== SAUSA300_0687 (Putative hemolysin), Staphylococcus aureus [A0A0H2XI09] ==

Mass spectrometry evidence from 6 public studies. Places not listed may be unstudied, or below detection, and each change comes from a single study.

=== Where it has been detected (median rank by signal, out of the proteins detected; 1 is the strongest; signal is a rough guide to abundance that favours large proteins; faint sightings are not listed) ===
  cultured cells	no. 870 of 1500 (5 studies, 580 to 1200)

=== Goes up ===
  Staphylococcus aureus USA300 Lac (JE2) cells | 6 µM L15 (5 h) vs DMSO | 2.3x (n=4)
  Staphylococcus aureus USA300 JE2 cultures in BHI broth | cefazolin (16 µg/mL) vs untreated | 2.1x (n=3)
  Staphylococcus aureus JE2 (MRSA) cultures grown on agar | growth on bovine serum vs growth on BHI | 2.4x (n=5)
  Staphylococcus aureus JE2 (MRSA) cultures grown on agar | growth in milk vs growth on BHI | 2.3x (n=5)

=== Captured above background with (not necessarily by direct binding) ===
  Staphylococcus aureus USA300 Lac (JE2) cells, UV-irradiated, biotin-clicked and streptavidin-enriched | 3 µM L15 probe vs DMSO | 3.1x (n=4)
  Staphylococcus aureus USA300 Lac (JE2) cells, UV-irradiated, biotin-clicked and streptavidin-enriched | 6 µM L15 probe vs DMSO | 4.8x (n=4)